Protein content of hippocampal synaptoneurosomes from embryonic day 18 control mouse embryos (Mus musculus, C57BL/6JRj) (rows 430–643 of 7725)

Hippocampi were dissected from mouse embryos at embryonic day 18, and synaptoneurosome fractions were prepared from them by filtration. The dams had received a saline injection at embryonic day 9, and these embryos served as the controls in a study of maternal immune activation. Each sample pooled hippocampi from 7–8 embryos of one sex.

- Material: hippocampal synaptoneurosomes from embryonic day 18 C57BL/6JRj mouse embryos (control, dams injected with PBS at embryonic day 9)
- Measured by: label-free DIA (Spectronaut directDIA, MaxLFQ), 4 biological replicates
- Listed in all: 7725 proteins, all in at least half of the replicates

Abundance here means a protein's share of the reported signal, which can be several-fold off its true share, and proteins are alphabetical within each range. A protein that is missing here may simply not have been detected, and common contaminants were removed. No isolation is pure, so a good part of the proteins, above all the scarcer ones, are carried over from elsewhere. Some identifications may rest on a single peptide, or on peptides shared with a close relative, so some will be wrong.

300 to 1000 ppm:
gene	accession	protein	annotated in
Acadsb	Q9DBL1	Short/branched chain specific acyl-CoA dehydrogenase, mitochondrial	mitochondrion
Add1	Q9QYC0	Alpha-adducin	cytoplasm and cytoskeleton
Agk	Q9ESW4	Acylglycerol kinase, mitochondrial	mitochondrion
Ak2	Q9WTP6	Adenylate kinase 2, mitochondrial	mitochondrion
Ak3	Q9WTP7	GTP:AMP phosphotransferase AK3, mitochondrial	mitochondrion
Alb	P07724	Albumin	secreted
Aldh2	P47738	Aldehyde dehydrogenase, mitochondrial	mitochondrion
Aldh6a1	Q9EQ20	Methylmalonate-semialdehyde/malonate-semialdehyde dehydrogenase [acylating], mitochondrial	mitochondrion
Ap2s1	P62743	AP-2 complex subunit sigma	cell membrane and membrane
Apool	Q78IK4	MICOS complex subunit Mic27	mitochondrion
Arf1	P84078	ADP-ribosylation factor 1	Golgi and synapse
Arl8a	Q8VEH3	ADP-ribosylation factor-like protein 8A	late endosome membrane and lysosome
Atp5po	Q9DB20	ATP synthase peripheral stalk subunit OSCP, mitochondrial	mitochondrion
Bri3bp	Q8BXV2	BRI3-binding protein	mitochondrion
Cadm2	Q8BLQ9	Cell adhesion molecule 2	cell membrane and synapse
Cat	P24270	Catalase	peroxisome
Cend1	Q9JKC6	Cell cycle exit and neuronal differentiation protein 1	membrane
Cep170	Q6A065	Centrosomal protein of 170 kDa	cytoplasm and cytoskeleton
Chchd6	Q91VN4	MICOS complex subunit Mic25	mitochondrion
Chl1	P70232	Neural cell adhesion molecule L1-like protein	cell membrane and secreted
Ckap4	Q8BMK4	Cytoskeleton-associated protein 4	endoplasmic reticulum and cell membrane
Cntn1	P12960	Contactin-1	cell membrane
Comtd1	Q8BIG7	Catechol O-methyltransferase domain-containing protein 1	membrane
Coro1c	Q9WUM4	Coronin-1C	cell membrane and cell projection
Ctnnd1	P30999	Catenin delta-1	cell junction and adherens junction
Dars1	Q922B2	Aspartate--tRNA ligase, cytoplasmic	cytoplasm
Dctn2	Q99KJ8	Dynactin subunit 2	cytoplasm and cytoskeleton
Ddah2	Q99LD8	Putative hydrolase DDAH2	cytoplasm and mitochondrion
Decr1	Q9CQ62	2,4-dienoyl-CoA reductase [(3E)-enoyl-CoA-producing], mitochondrial	mitochondrion
Dmac1	Q9CQ00	Distal membrane-arm assembly complex protein 1	mitochondrion
Dync1li1	Q8R1Q8	Cytoplasmic dynein 1 light intermediate chain 1	cytoplasm and chromosome
Eef1b	O70251	Elongation factor 1-beta	
Eef1d	P57776	Elongation factor 1-delta	nucleus
Eif2s1	Q6ZWX6	Eukaryotic translation initiation factor 2 subunit 1	cytoplasm and stress granule
Elob	P62869	Elongin-B	nucleus
Emd	O08579	Emerin	nucleus
Epb41l1	Q9Z2H5	Band 4.1-like protein 1	cytoplasm and cytoskeleton
Epha5	Q60629	Ephrin type-A receptor 5	cell membrane and cell projection
Erlin2	Q8BFZ9	Erlin-2	endoplasmic reticulum
Etfdh	Q921G7	Electron transfer flavoprotein-ubiquinone oxidoreductase, mitochondrial	mitochondrion
Exog	Q8C163	Nuclease EXOG, mitochondrial	mitochondrion
Ezr	P26040	Ezrin	apical cell membrane and cell projection
Fasn	P19096	Fatty acid synthase	cytoplasm and melanosome
Fdft1	P53798	Squalene synthase	endoplasmic reticulum
Fh	P97807	Fumarate hydratase, mitochondrial	mitochondrion and cytoplasm
Fkbp8	O35465	Peptidyl-prolyl cis-trans isomerase FKBP8	mitochondrion
Flot2	Q60634	Flotillin-2	cell membrane and membrane
Fscn1	Q61553	Fascin	cytoplasm and cytosol
Fus	P56959	RNA-binding protein FUS	nucleus
G3bp1	P97855	Ras GTPase-activating protein-binding protein 1	cytoplasm and cytosol
Gdi2	Q61598	Rab GDP dissociation inhibitor beta	cytoplasm and membrane
Gdpd1	Q9CRY7	Lysophospholipase D GDPD1	cytoplasm and membrane
Grpel1	Q99LP6	GrpE protein homolog 1, mitochondrial	mitochondrion
H2bc7/H2bc14/H2bc3/…	P10853	Histone H2B type 1-F/J/L	nucleus and chromosome
Hk2	O08528	Hexokinase-2	mitochondrion and cytoplasm
Hnrnpa1	P49312	Heterogeneous nuclear ribonucleoprotein A1	nucleus and cytoplasm
Hnrnpk	P61979	Heterogeneous nuclear ribonucleoprotein K	cytoplasm and nucleus
Hnrnpm	Q9D0E1	Heterogeneous nuclear ribonucleoprotein M	nucleus
Iars2	Q8BIJ6	Isoleucine--tRNA ligase, mitochondrial	mitochondrion
Iglon5	Q8HW98	IgLON family member 5	secreted
Igsf3	Q6ZQA6	Immunoglobulin superfamily member 3	membrane
Kif2a	P28740	Kinesin-like protein KIF2A	cytoplasm and cytoskeleton
Kif5c	P28738	Kinesin heavy chain isoform 5C	cytoplasm and cytoskeleton
Kpnb1	P70168	Importin subunit beta-1	cytoplasm and nucleus
L1cam	P11627	Neural cell adhesion molecule L1	cell membrane and cell projection
Lap3	Q9CPY7	Cytosol aminopeptidase	cytoplasm
Letm1	Q9Z2I0	Mitochondrial proton/calcium exchanger protein	mitochondrion
Lman2	Q9DBH5	Vesicular integral-membrane protein VIP36	Golgi
Lonp1	Q8CGK3	Lon protease homolog, mitochondrial	mitochondrion
Lrpprc	Q6PB66	Leucine-rich PPR motif-containing protein, mitochondrial	mitochondrion and nucleus
Lsamp	Q8BLK3	Limbic system-associated membrane protein	cell membrane
Map4k4	P97820	Mitogen-activated protein kinase kinase kinase kinase 4	cytoplasm
Mapre1	Q61166	Microtubule-associated protein RP/EB family member 1	cytoplasm and cytoskeleton
Mdh1	P14152	Malate dehydrogenase, cytoplasmic	cytoplasm and cytosol
Mff	Q6PCP5	Mitochondrial fission factor	mitochondrion and peroxisome
Mgst3	Q9CPU4	Glutathione S-transferase 3, mitochondrial	mitochondrion
Mt-Cyb	P00158	Cytochrome b	mitochondrion
Mtcl3	Q6NZL0	Microtubule cross-linking factor 3	membrane
Mtdh	Q80WJ7	Protein LYRIC	endoplasmic reticulum and nucleus
Ncstn	P57716	Nicastrin	membrane and cytoplasmic vesicle membrane
Ndufaf2	Q59J78	NADH dehydrogenase [ubiquinone] 1 alpha subcomplex assembly factor 2	mitochondrion
Ndufs8	Q8K3J1	NADH dehydrogenase [ubiquinone] iron-sulfur protein 8, mitochondrial	mitochondrion
Ndufv2	Q9D6J6	NADH dehydrogenase [ubiquinone] flavoprotein 2, mitochondrial	mitochondrion
Nedd4	P46935	E3 ubiquitin-protein ligase NEDD4	cytoplasm and nucleus
Nfasc	Q810U3	Neurofascin	cell membrane
Nherf1	P70441	Na(+)/H(+) exchange regulatory cofactor NHE-RF1	cytoplasm and apical cell membrane
Nme1	P15532	Nucleoside diphosphate kinase A	cytoplasm and nucleus
Nomo1	Q6GQT9	BOS complex subunit NOMO1	endoplasmic reticulum
Nono	Q99K48	Non-POU domain-containing octamer-binding protein	nucleus and nucleolus
Nptn	P97300	Neuroplastin	cell membrane and postsynaptic density
Nras	P08556	GTPase NRas	cell membrane and Golgi
Nrp1	P97333	Neuropilin-1	mitochondrion and cell membrane
Nrxn1	Q9CS84	Neurexin-1	presynaptic cell membrane
Nucb1	Q02819	Nucleobindin-1	Golgi and cytoplasm
Pafah1b3	Q61205	Platelet-activating factor acetylhydrolase IB subunit alpha1	cytoplasm
Pcbp1	P60335	Poly(rC)-binding protein 1	nucleus and cytoplasm
Pdhx	Q8BKZ9	Pyruvate dehydrogenase protein X component, mitochondrial	mitochondrion
Pdia4	P08003	Protein disulfide-isomerase A4	endoplasmic reticulum and melanosome
Pebp1	P70296	Phosphatidylethanolamine-binding protein 1	cytoplasm
Pgrmc1	O55022	Membrane-associated progesterone receptor component 1	microsome membrane and endoplasmic reticulum
Plpp3	Q99JY8	Phospholipid phosphatase 3	cell membrane and basolateral cell membrane
Plxna1	P70206	Plexin-A1	cell membrane
Plxnb2	B2RXS4	Plexin-B2	cell membrane
Ppia	P17742	Peptidyl-prolyl cis-trans isomerase A	cytoplasm and secreted
Ppp1ca	P62137	Serine/threonine-protein phosphatase PP1-alpha catalytic subunit	cytoplasm and nucleus
Ppp2cb	P62715	Serine/threonine-protein phosphatase 2A catalytic subunit beta isoform	cytoplasm and nucleus
Praf2	Q9JIG8	PRA1 family protein 2	endosome membrane
Prdx1	P35700	Peroxiredoxin-1	cytoplasm
Psma1	Q9R1P4	Proteasome subunit alpha type-1	cytoplasm and nucleus
Psma2	P49722	Proteasome subunit alpha type-2	cytoplasm and nucleus
Psma3	O70435	Proteasome subunit alpha type-3	cytoplasm and nucleus
Psma7	Q9Z2U0	Proteasome subunit alpha type-7	cytoplasm and nucleus
Psmb5	O55234	Proteasome subunit beta type-5	cytoplasm and nucleus
Psmc4	P54775	26S proteasome regulatory subunit 6B	cytoplasm and nucleus
Ptgfrn	Q9WV91	Prostaglandin F2 receptor negative regulator	endoplasmic reticulum and Golgi
Ptprf	A2A8L5	Receptor-type tyrosine-protein phosphatase F	membrane
Ptprs	B0V2N1	Receptor-type tyrosine-protein phosphatase S	cell membrane and cell projection
Pygb	Q8CI94	Glycogen phosphorylase, brain form	
Rab6b	P61294	Ras-related protein Rab-6B	Golgi and endoplasmic reticulum
Rap2a	Q80ZJ1	Ras-related protein Rap-2a	midbody and cell projection
Rhot1	Q8BG51	Mitochondrial Rho GTPase 1	mitochondrion
Rpl17	Q9CPR4	Large ribosomal subunit protein uL22	cytoplasm
Rpl24	Q8BP67	Large ribosomal subunit protein eL24	cytoplasm
Rpl38	Q9JJI8	Large ribosomal subunit protein eL38	cytoplasm
Rps3a	P97351	Small ribosomal subunit protein eS1	cytoplasm and nucleus
Sacs	Q9JLC8	Sacsin	cytoplasm
Samm50	Q8BGH2	Sorting and assembly machinery component 50 homolog	mitochondrion and cytoplasm
Sarm1	Q6PDS3	NAD(+) hydrolase SARM1	cytoplasm and cell projection
Scarb2	O35114	Lysosome membrane protein 2	lysosome
Sdhc	Q9CZB0	Succinate dehydrogenase cytochrome b560 subunit, mitochondrial	mitochondrion
Sec11a	Q9R0P6	Signal peptidase complex catalytic subunit SEC11A	endoplasmic reticulum
Septin5	Q9Z2Q6	Septin-5	cytoplasm and cytoskeleton
Sfpq	Q8VIJ6	Splicing factor, proline- and glutamine-rich	nucleus and cytoplasm
Slc1a2	P43006	Excitatory amino acid transporter 2	cell membrane
Slc1a4	O35874	Neutral amino acid transporter A	membrane and melanosome
Slc6a11	P31650	Sodium- and chloride-dependent GABA transporter 3	cell membrane
Sptbn1	Q62261	Spectrin beta chain, non-erythrocytic 1	cytoplasm and cytoskeleton
Src	P05480	Proto-oncogene tyrosine-protein kinase Src	cell membrane and mitochondrion
Ssr1	Q9CY50	Translocon-associated protein subunit alpha	endoplasmic reticulum
Stt3a	P46978	Dolichyl-diphosphooligosaccharide--protein glycosyltransferase subunit STT3A	endoplasmic reticulum
Syngr3	Q8R191	Synaptogyrin-3	cytoplasmic vesicle and secretory vesicle
Tecr	Q9CY27	Very-long-chain enoyl-CoA reductase	endoplasmic reticulum
Timm10	P62073	Mitochondrial import inner membrane translocase subunit Tim10	mitochondrion
Tmem11	Q8BK08	Transmembrane protein 11, mitochondrial	mitochondrion
Tmem35a	Q9D328	Novel acetylcholine receptor chaperone	peroxisome and cytoplasmic vesicle
Top1	Q04750	DNA topoisomerase 1	nucleus and nucleolus
Trap1	Q9CQN1	Heat shock protein 75 kDa, mitochondrial	mitochondrion
Trp53i11	Q4QQM4	Tumor protein p53-inducible protein 11	membrane
Tsn	Q62348	Translin	cytoplasm and nucleus
U2af1	Q9D883	Splicing factor U2AF 35 kDa subunit	nucleus
Uba1	Q02053	Ubiquitin-like modifier-activating enzyme 1	cytoplasm and mitochondrion
Ube2v1	Q9CZY3	Ubiquitin-conjugating enzyme E2 variant 1	nucleus
Vapb	Q9QY76	Vesicle-associated membrane protein-associated protein B	endoplasmic reticulum
Vps35	Q9EQH3	Vacuolar protein sorting-associated protein 35	cytoplasm and membrane
Vti1b	O88384	Vesicle transport through interaction with t-SNAREs homolog 1B	early endosome membrane and late endosome membrane
Ybx1	P62960	Y-box-binding protein 1	cytoplasm and nucleus
Yme1l1	O88967	ATP-dependent zinc metalloprotease YME1L1	mitochondrion
Znf142	G5E869	Zinc finger protein 142	nucleus

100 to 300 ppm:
gene name	accession	protein	annotated in
Acadm	P45952	Medium-chain specific acyl-CoA dehydrogenase, mitochondrial	mitochondrion
Acot1	O55137	Acyl-coenzyme A thioesterase 1	cytoplasm and cytosol
Actr2	P61161	Actin-related protein 2	cytoplasm and cytoskeleton
Ap2a2	P17427	AP-2 complex subunit alpha-2	cell membrane and membrane
Arl6ip1	Q9JKW0	ADP-ribosylation factor-like protein 6-interacting protein 1	endomembrane system and endoplasmic reticulum
Atp1b3	P97370	Sodium/potassium-transporting ATPase subunit beta-3	apical cell membrane and basolateral cell membrane
Atp9a	O70228	Probable phospholipid-transporting ATPase IIA	early endosome membrane and recycling endosome membrane
Cadm1	Q8R5M8	Cell adhesion molecule 1	cell membrane and synaptic cell membrane
Calu	O35887	Calumenin	endoplasmic reticulum and Golgi
Cap1	P40124	Adenylyl cyclase-associated protein 1	cell membrane
Ccdc127	Q3TC33	Coiled-coil domain-containing protein 127	
Clip2	Q9Z0H8	CAP-Gly domain-containing linker protein 2	cytoplasm and cytoskeleton
Cltb	Q6IRU5	Clathrin light chain B	cytoplasmic vesicle membrane and membrane
Coa3	Q9D2R6	Cytochrome c oxidase assembly factor 3 homolog, mitochondrial	mitochondrion
Ddx17	Q501J6	Probable ATP-dependent RNA helicase DDX17	nucleus and nucleolus
Eif2s3y	Q9Z0N2	Eukaryotic translation initiation factor 2 subunit 3, Y-linked	
Eif3a	P23116	Eukaryotic translation initiation factor 3 subunit A	cytoplasm and cytoskeleton
Epha4	Q03137	Ephrin type-A receptor 4	cell membrane and cell projection
Fam171a2	A2A699	Protein FAM171A2	membrane
Fkbp4	P30416	Peptidyl-prolyl cis-trans isomerase FKBP4	cytoplasm and cytosol
Gdap1	O88741	Ganglioside-induced differentiation-associated protein 1	mitochondrion and cytoplasm
Kctd12	Q6WVG3	BTB/POZ domain-containing protein KCTD12	presynaptic cell membrane and postsynaptic cell membrane
Klc2	O88448	Kinesin light chain 2	cytoplasm and cytoskeleton
Kras	P32883	GTPase KRas	cell membrane and endomembrane system
Ktn1	Q61595	Kinectin	endoplasmic reticulum
Lamtor4	Q8CF66	Ragulator complex protein LAMTOR4	lysosome
Lin7c	O88952	Protein lin-7 homolog C	cell membrane and basolateral cell membrane
Lnpk	Q7TQ95	Endoplasmic reticulum junction formation protein lunapark	endoplasmic reticulum
Lrp1	Q91ZX7	Prolow-density lipoprotein receptor-related protein 1	cell membrane and membrane
Micos10	Q7TNS2	MICOS complex subunit Mic10	mitochondrion
Mif	P34884	Macrophage migration inhibitory factor	secreted and cytoplasm
Mpst	Q99J99	3-mercaptopyruvate sulfurtransferase	cytoplasm and mitochondrion
Mrpl37	Q921S7	Large ribosomal subunit protein mL37	mitochondrion
Nap1l4	Q78ZA7	Nucleosome assembly protein 1-like 4	nucleus and cytoplasm
Ncln	Q8VCM8	BOS complex subunit NCLN	endoplasmic reticulum
Ndufa2	Q9CQ75	NADH dehydrogenase [ubiquinone] 1 alpha subcomplex subunit 2	mitochondrion
Nlgn2	Q69ZK9	Neuroligin-2	cell membrane and postsynaptic cell membrane
Pld3	O35405	5'-3' exonuclease PLD3	endoplasmic reticulum and lysosome
Plp2	Q9R1Q7	Proteolipid protein 2	membrane
Plxna2	P70207	Plexin-A2	cell membrane
Pmpcb	Q9CXT8	Mitochondrial-processing peptidase subunit beta	mitochondrion
Ppp3ca	P63328	Protein phosphatase 3 catalytic subunit alpha	cytoplasm and cell membrane
Prdx4	O08807	Peroxiredoxin-4	cytoplasm and endoplasmic reticulum
Prss22	Q9ER10	Brain-specific serine protease 4	
Psmb1	O09061	Proteasome subunit beta type-1	cytoplasm and nucleus
Rbl2	Q64700	Retinoblastoma-like protein 2	nucleus
Sacm1l	Q9EP69	Phosphatidylinositol-3-phosphatase SAC1	endoplasmic reticulum and Golgi
Skp1	Q9WTX5	S-phase kinase-associated protein 1	
Slc16a1	P53986	Monocarboxylate transporter 1	cell membrane and basolateral cell membrane
Slc25a51	Q5HZI9	Mitochondrial nicotinamide adenine dinucleotide transporter SLC25A51	mitochondrion
Slc7a5	Q9Z127	Large neutral amino acids transporter small subunit 1	apical cell membrane and cell membrane
Spta1	P08032	Spectrin alpha chain, erythrocytic 1	cytoplasm and cytoskeleton
Tdrkh	Q80VL1	Tudor and KH domain-containing protein	cytoplasm and mitochondrion
Tkt	P40142	Transketolase	
Tmed10	Q9D1D4	Transmembrane emp24 domain-containing protein 10	endoplasmic reticulum and Golgi
Tomm40	Q9QYA2	Mitochondrial import receptor subunit TOM40 homolog	mitochondrion